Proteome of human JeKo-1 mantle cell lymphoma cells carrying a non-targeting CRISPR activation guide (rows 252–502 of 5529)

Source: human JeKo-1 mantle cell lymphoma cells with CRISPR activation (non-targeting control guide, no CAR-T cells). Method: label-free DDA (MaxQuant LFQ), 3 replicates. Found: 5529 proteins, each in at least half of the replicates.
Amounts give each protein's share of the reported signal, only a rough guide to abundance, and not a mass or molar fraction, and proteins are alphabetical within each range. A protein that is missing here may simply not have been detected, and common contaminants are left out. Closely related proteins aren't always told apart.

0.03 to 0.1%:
gene	protein_id	protein_name
A0A1W2PNV4	A0A1W2PNV4	Actin-related protein 2/3 complex subunit 1A
ACAA2	P42765	3-ketoacyl-CoA thiolase, mitochondrial
ACAT1	P24752	Acetyl-CoA acetyltransferase, mitochondrial
ACTC1/ACTG2/ACTA1/…	P68032	Actin, alpha cardiac muscle 1
ACTN4	O43707	Alpha-actinin-4
ACTR2	P61160	Actin-related protein 2
ACTR3	P61158	Actin-related protein 3
ADAR	P55265	Double-stranded RNA-specific adenosine deaminase
ADSL	P30566	Adenylosuccinate lyase
AHSA1	O95433	Activator of 90 kDa heat shock protein ATPase homolog 1
AKR1B1	P15121	Aldo-keto reductase family 1 member B1
ALDH9A1	P49189	4-trimethylaminobutyraldehyde dehydrogenase
ALYREF	Q86V81	THO complex subunit 4
ANP32B	Q92688	Acidic leucine-rich nuclear phosphoprotein 32 family member B
APEX1	P27695	DNA repair nuclease/redox regulator APEX1
API5	Q9BZZ5	Apoptosis inhibitor 5
APRT	P07741	Adenine phosphoribosyltransferase
ARHGDIA	P52565	Rho GDP-dissociation inhibitor 1
ARPC2	O15144	Actin-related protein 2/3 complex subunit 2
ATAD3A	Q9NVI7	ATPase family AAA domain-containing protein 3A
B2M	P61769	Beta-2-microglobulin
BANF1	O75531	Barrier-to-autointegration factor
BLTP3A	Q6BDS2	Bridge-like lipid transfer protein family member 3A
C1QBP	Q07021	Complement component 1 Q subcomponent-binding protein, mitochondrial
CALM3/CALM2/CALM1	P0DP25	Calmodulin-3
CAND1	Q86VP6	Cullin-associated NEDD8-dissociated protein 1
CAP1	Q01518	Adenylyl cyclase-associated protein 1
CAPZA1	P52907	F-actin-capping protein subunit alpha-1
CAPZB	P47756	F-actin-capping protein subunit beta
CDK1	P06493	Cyclin-dependent kinase 1
CHD4	Q14839	Chromodomain-helicase-DNA-binding protein 4
CLIC1	O00299	Chloride intracellular channel protein 1
CNDP2	Q96KP4	Cytosolic non-specific dipeptidase
COPA	P53621	Coatomer subunit alpha
COPG1	Q9Y678	Coatomer subunit gamma-1
COTL1	Q14019	Coactosin-like protein
CRIP1	P50238	Cysteine-rich protein 1
CS	O75390	Citrate synthase, mitochondrial
CYCS	P99999	Cytochrome c
DCTN1	Q14203	Dynactin subunit 1
DCTN2	Q13561	Dynactin subunit 2
DCXR	Q7Z4W1	L-xylulose reductase
DDX1	Q92499	ATP-dependent RNA helicase DDX1
DDX17	Q92841	Probable ATP-dependent RNA helicase DDX17
DDX18	Q9NVP1	ATP-dependent RNA helicase DDX18
DDX3X	O00571	ATP-dependent RNA helicase DDX3X
DHX15	O43143	ATP-dependent RNA helicase DHX15
DLAT	P10515	Dihydrolipoyllysine-residue acetyltransferase component of pyruvate dehydrogenase complex, mitochondrial
DLD	P09622	Dihydrolipoyl dehydrogenase, mitochondrial
DNAJA1	P31689	DnaJ homolog subfamily A member 1
DNMT1	P26358	DNA (cytosine-5)-methyltransferase 1
EEF1B2	P24534	Elongation factor 1-beta
EFTUD2	Q15029	116 kDa U5 small nuclear ribonucleoprotein component
EHD1	Q9H4M9	EH domain-containing protein 1
EIF2S1	P05198	Eukaryotic translation initiation factor 2 subunit 1
EIF2S2	P20042	Eukaryotic translation initiation factor 2 subunit 2
EIF3E	P60228	Eukaryotic translation initiation factor 3 subunit E
EIF3F	O00303	Eukaryotic translation initiation factor 3 subunit F
EIF3G	O75821	Eukaryotic translation initiation factor 3 subunit G
EIF3I	Q13347	Eukaryotic translation initiation factor 3 subunit I
EIF3L	Q9Y262	Eukaryotic translation initiation factor 3 subunit L
EIF3M	Q7L2H7	Eukaryotic translation initiation factor 3 subunit M
EIF4G1	Q04637	Eukaryotic translation initiation factor 4 gamma 1
EIF4H	Q15056	Eukaryotic translation initiation factor 4H
EIF5	P55010	Eukaryotic translation initiation factor 5
EIF5B	O60841	Eukaryotic translation initiation factor 5B
ELAVL1	Q15717	ELAV-like protein 1
ESD	P10768	S-formylglutathione hydrolase
ETF1	P62495	Eukaryotic peptide chain release factor subunit 1
EZR	P15311	Ezrin
FABP5	Q01469	Fatty acid-binding protein 5
FARSB	Q9NSD9	Phenylalanine--tRNA ligase beta subunit
FBL	P22087	rRNA 2'-O-methyltransferase fibrillarin
FEN1	P39748	Flap endonuclease 1
FLNA	P21333	Filamin-A
G3BP1	Q13283	Ras GTPase-activating protein-binding protein 1
G6PD	P11413	Glucose-6-phosphate 1-dehydrogenase
GLO1	Q04760	Lactoylglutathione lyase
GLRX3	O76003	Glutaredoxin-3
GLUD1/GLUD2	P00367	Glutamate dehydrogenase 1, mitochondrial
GOT1	P17174	Aspartate aminotransferase, cytoplasmic
GRB2	P62993	Growth factor receptor-bound protein 2
GSPT1	P15170	Eukaryotic peptide chain release factor GTP-binding subunit ERF3A
GTF2I	P78347	General transcription factor II-I
H2AC6	Q93077	Histone H2A type 1-C
H2AX	P16104	Histone H2AX
H2BC21	Q16778	Histone H2B type 2-E
HADH	Q16836	Hydroxyacyl-coenzyme A dehydrogenase, mitochondrial
HADHA	P40939	Trifunctional enzyme subunit alpha, mitochondrial
HCLS1	P14317	Hematopoietic lineage cell-specific protein
HDGF	P51858	Hepatoma-derived growth factor
HINT1	P49773	Adenosine 5'-monophosphoramidase HINT1
HMGN2	P05204	Non-histone chromosomal protein HMG-17
HNRNPAB	Q99729	Heterogeneous nuclear ribonucleoprotein A/B
HNRNPUL2	Q1KMD3	Heterogeneous nuclear ribonucleoprotein U-like protein 2
HSD17B10	Q99714	3-hydroxyacyl-CoA dehydrogenase type-2
HSPE1	P61604	10 kDa heat shock protein, mitochondrial
HUWE1	Q7Z6Z7	E3 ubiquitin-protein ligase HUWE1
IMMT	Q16891	MICOS complex subunit MIC60
IPO5	O00410	Importin-5
IPO7	O95373	Importin-7
IQGAP2	Q13576	Ras GTPase-activating-like protein IQGAP2
KHDRBS1	Q07666	KH domain-containing, RNA-binding, signal transduction-associated protein 1
KIF5B	P33176	Kinesin-1 heavy chain
LAP3	P28838	Cytosol aminopeptidase
LGALS1	P09382	Galectin-1
LMNB2	Q03252	Lamin-B2
LONP1	P36776	Lon protease homolog, mitochondrial
LRRC47	Q8N1G4	Leucine-rich repeat-containing protein 47
LSP1	P33241	Lymphocyte-specific protein 1
MACROH2A1	O75367	Core histone macro-H2A.1
MAPRE1	Q15691	Microtubule-associated protein RP/EB family member 1
MARS1	P56192	Methionine--tRNA ligase, cytoplasmic
MAT2A	P31153	S-adenosylmethionine synthase isoform type-2
MIF	P14174	Macrophage migration inhibitory factor
MOB4	Q9Y3A3	MOB-like protein phocein
MSH2	P43246	DNA mismatch repair protein Msh2
MX1	P20591	Interferon-induced GTP-binding protein Mx1
MYBBP1A	Q9BQG0	Myb-binding protein 1A
NAMPT	P43490	Nicotinamide phosphoribosyltransferase
NARS1	O43776	Asparagine--tRNA ligase, cytoplasmic
NASP	P49321	Nuclear autoantigenic sperm protein
NAT10	Q9H0A0	RNA cytidine acetyltransferase
NCAPD2	Q15021	Condensin complex subunit 1
NOP2	P46087	28S rRNA (cytosine(4447)-C(5))-methyltransferase
NOP58	Q9Y2X3	Nucleolar protein 58
OTUB1	Q96FW1	Ubiquitin thioesterase OTUB1
PAFAH1B3	Q15102	Platelet-activating factor acetylhydrolase IB subunit alpha1
PCBP2	F8VZX2	Poly(rC) binding protein 2
PDCD11	Q14690	Protein RRP5 homolog
PDCD4	Q53EL6	Programmed cell death protein 4
PDCD6IP	Q8WUM4	Programmed cell death 6-interacting protein
PEBP1	P30086	Phosphatidylethanolamine-binding protein 1
PFAS	O15067	Phosphoribosylformylglycinamidine synthase
PFKP	Q01813	ATP-dependent 6-phosphofructokinase, platelet type
PLCG2	P16885	1-phosphatidylinositol 4,5-bisphosphate phosphodiesterase gamma-2
PNP	P00491	Purine nucleoside phosphorylase
PPP1CA	P62136	Serine/threonine-protein phosphatase PP1-alpha catalytic subunit
PRDX3	P30048	Thioredoxin-dependent peroxide reductase, mitochondrial
PRDX5	P30044	Peroxiredoxin-5, mitochondrial
PRKCSH	P14314	Glucosidase 2 subunit beta
PRMT1	Q99873	Protein arginine N-methyltransferase 1
PRMT5	O14744	Protein arginine N-methyltransferase 5
PRPS1	P60891	Ribose-phosphate pyrophosphokinase 1
PSAP	P07602	Prosaposin
PSMA1	P25786	Proteasome subunit alpha type-1
PSMA3	P25788	Proteasome subunit alpha type-3
PSMA5	P28066	Proteasome subunit alpha type-5
PSMA7	O14818	Proteasome subunit alpha type-7
PSMC2	P35998	26S proteasome regulatory subunit 7
PSMC4	P43686	26S proteasome regulatory subunit 6B
PSMD1	Q99460	26S proteasome non-ATPase regulatory subunit 1
PSMD11	O00231	26S proteasome non-ATPase regulatory subunit 11
PSMD13	Q9UNM6	26S proteasome non-ATPase regulatory subunit 13
PSMD3	O43242	26S proteasome non-ATPase regulatory subunit 3
PTPN6	P29350	Tyrosine-protein phosphatase non-receptor type 6
QARS1	P47897	Glutamine--tRNA ligase
RAB1A	P62820	Ras-related protein Rab-1A
RAC1/RAC3	P63000	Ras-related C3 botulinum toxin substrate 1
RAD23B	P54727	UV excision repair protein RAD23 homolog B
RALY	Q9UKM9	RNA-binding protein Raly
RARS1	P54136	Arginine--tRNA ligase, cytoplasmic
RBBP4	Q09028	Histone-binding protein RBBP4
RBM14	Q96PK6	RNA-binding protein 14
RBMX	P38159	RNA-binding motif protein, X chromosome
RCSD1	Q6JBY9	CapZ-interacting protein
RDX	P35241	Radixin
RHOA	P61586	Transforming protein RhoA
RPL14	P50914	Large ribosomal subunit protein eL14
RPL19	P84098	Large ribosomal subunit protein eL19
RPL21	P46778	Large ribosomal subunit protein eL21
RPL22	P35268	Large ribosomal subunit protein eL22
RPL23	P62829	Large ribosomal subunit protein uL14
RPL23A	P62750	Large ribosomal subunit protein uL23
RPL24	P83731	Large ribosomal subunit protein eL24
RPL27A	P46776	Large ribosomal subunit protein uL15
RPL29	P47914	Large ribosomal subunit protein eL29
RPL30	P62888	Large ribosomal subunit protein eL30
RPL31	P62899	Large ribosomal subunit protein eL31
RPL34	P49207	Large ribosomal subunit protein eL34
RPL35	P42766	Large ribosomal subunit protein uL29
RPL35A	P18077	Large ribosomal subunit protein eL33
RPL37A	P61513	Large ribosomal subunit protein eL43
RPL9	P32969	Large ribosomal subunit protein uL6
RPLP1	P05386	Large ribosomal subunit protein P1
RPS10	A0A1W2PQS6	
RPS14	P62263	Small ribosomal subunit protein uS11
RPS15A	P62244	Small ribosomal subunit protein uS8
RPS17	P08708	Small ribosomal subunit protein eS17
RPS20	P60866	Small ribosomal subunit protein uS10
RPS23	P62266	Small ribosomal subunit protein uS12
RPS25	P62851	Small ribosomal subunit protein eS25
RPS26/RPS26P11	P62854	Small ribosomal subunit protein eS26
RPS27	P42677	Small ribosomal subunit protein eS27
RSL1D1	O76021	Ribosomal L1 domain-containing protein 1
RUVBL1	Q9Y265	RuvB-like 1
RUVBL2	Q9Y230	RuvB-like 2
SAFB	Q15424	Scaffold attachment factor B1
SEPTIN2	Q15019	Septin-2
SEPTIN6	Q14141	Septin-6
SEPTIN7	Q16181	Septin-7
SERBP1	Q8NC51	SERPINE1 mRNA-binding protein 1
SF3A1	Q15459	Splicing factor 3A subunit 1
SF3B1	O75533	Splicing factor 3B subunit 1
SF3B2	Q13435	Splicing factor 3B subunit 2
SF3B3	Q15393	Splicing factor 3B subunit 3
SLC25A3	Q00325	Solute carrier family 25 member 3
SLC3A2	P08195	Amino acid transporter heavy chain SLC3A2
SMARCA5	O60264	SWI/SNF-related matrix-associated actin-dependent regulator of chromatin subfamily A member 5
SMC1A	Q14683	Structural maintenance of chromosomes protein 1A
SMC2	O95347	Structural maintenance of chromosomes protein 2
SMC3	Q9UQE7	Structural maintenance of chromosomes protein 3
SMC4	Q9NTJ3	Structural maintenance of chromosomes protein 4
SMCHD1	A6NHR9	Structural maintenance of chromosomes flexible hinge domain-containing protein 1
SNRPB/SNRPN	P14678	Small nuclear ribonucleoprotein-associated proteins B and B'
SNRPD1	P62314	Small nuclear ribonucleoprotein Sm D1
SNRPD2	P62316	Small nuclear ribonucleoprotein Sm D2
SNU13	P55769	NHP2-like protein 1
SOD1	P00441	Superoxide dismutase [Cu-Zn]
SORD	Q00796	Sorbitol dehydrogenase
SRRT	Q9BXP5	Serrate RNA effector molecule homolog
SRSF1	Q07955	Serine/arginine-rich splicing factor 1
SRSF2	Q01130	Serine/arginine-rich splicing factor 2
SRSF3	P84103	Serine/arginine-rich splicing factor 3
SRSF6	Q13247	Serine/arginine-rich splicing factor 6
SRSF7	Q16629	Serine/arginine-rich splicing factor 7
SSB	P05455	Lupus La protein
SSRP1	Q08945	FACT complex subunit SSRP1
STRBP	Q96SI9	Spermatid perinuclear RNA-binding protein
SUMO2	P61956	Small ubiquitin-related modifier 2
SYK	P43405	Tyrosine-protein kinase SYK
TAF15	Q92804	TATA-binding protein-associated factor 2N
TARS1	P26639	Threonine--tRNA ligase 1, cytoplasmic
TCL1A	P56279	T-cell leukemia/lymphoma protein 1A
TMPO	P42166	Lamina-associated polypeptide 2, isoform alpha
TMSB4X	P62328	Thymosin beta-4
TNPO1	Q92973	Transportin-1
TPR	P12270	Nucleoprotein TPR
TPT1	P13693	Translationally-controlled tumor protein
TRA2B	P62995	Transformer-2 protein homolog beta
TRAP1	Q12931	Heat shock protein 75 kDa, mitochondrial
TSN	Q15631	Translin
UBE2N	P61088	Ubiquitin-conjugating enzyme E2 N
USP14	P54578	Ubiquitin carboxyl-terminal hydrolase 14
USP5	P45974	Ubiquitin carboxyl-terminal hydrolase 5
USP7	Q93009	Ubiquitin carboxyl-terminal hydrolase 7
VPS35	Q96QK1	Vacuolar protein sorting-associated protein 35
WDR1	O75083	WD repeat-containing protein 1
XPO1	O14980	Exportin-1
XPO5	Q9HAV4	Exportin-5
YBX1	P67809	Y-box-binding protein 1